LD25575p (P58IPK), Drosophila melanogaster

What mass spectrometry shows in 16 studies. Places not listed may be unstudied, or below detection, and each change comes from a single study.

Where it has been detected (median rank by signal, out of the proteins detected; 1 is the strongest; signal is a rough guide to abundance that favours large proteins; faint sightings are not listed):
- S2R+ cells | no. 670 of 4200 (1 study)
- testis | no. 980 of 5700 (1 study)
- male accessory gland | no. 510 of 1500 (1 study)
- S2 cells | no. 600 of 1400 (1 study)
- S2 cells (Drosophila melanogaster with Cricket paralysis virus) | no. 650 of 1400 (1 study)
- midgut | no. 860 of 2400 (1 study)
- flight muscle | no. 980 of 2200 (1 study)
- whole body | no. 1600 of 4900 (2 studies, 1400 to 1700)
- prepupa | no. 1900 of 6900 (1 study)
- larva | no. 2100 of 5100 (2 studies, 2000 to 2200)
- head | no. 2300 of 5300 (3 studies, 2000 to 2600)

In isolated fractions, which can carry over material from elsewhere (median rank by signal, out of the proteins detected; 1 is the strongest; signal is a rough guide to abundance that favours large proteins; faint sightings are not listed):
- L2-4 cells, chromatin | no. 200 of 3400 (1 study)
- S2 cells, lipid droplets | no. 330 of 4100 (1 study)
- L2-4 cells, soluble nuclear extract | no. 460 of 3800 (1 study)
- L2-4 cells, final pellet | no. 560 of 3300 (1 study)
- L2-4 cells, membranes | no. 710 of 3900 (1 study)

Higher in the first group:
- salm knockdown vs wild type, in indirect flight muscles of adult Drosophila melanogaster: 2.2-fold (n=2)

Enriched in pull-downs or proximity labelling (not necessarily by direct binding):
- Golgi Mgat2-TurboID vs cytosolic V5-TurboID labeling, in NeutrAvidin pull-downs of biotinylated proteins from fat body of Drosophila melanogaster larvae 6 h after wing imaginal disc ablation: 1800-fold (n=3)
- ER BirA*G3-ER vs cytosolic V5-TurboID labeling, in NeutrAvidin pull-downs of biotinylated proteins from fat body of Drosophila melanogaster larvae 6 h after wing imaginal disc ablation: 860-fold (n=3)
- Golgi Mgat2-TurboID vs lacZ without TurboID, in NeutrAvidin pull-downs of biotinylated proteins from fat body of Drosophila melanogaster larvae 6 h after wing imaginal disc ablation: 4300-fold (n=3)
- Golgi Mgat2-TurboID vs cytosolic V5-TurboID labeling, in NeutrAvidin pull-downs of biotinylated proteins from fat body of Drosophila melanogaster larvae 0 h after wing imaginal disc ablation: 520-fold (n=3); this study has 4 more such comparisons

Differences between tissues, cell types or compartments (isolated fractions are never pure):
- jump muscle vs flight muscle, in Drosophila melanogaster: 2.4-fold higher (n=2)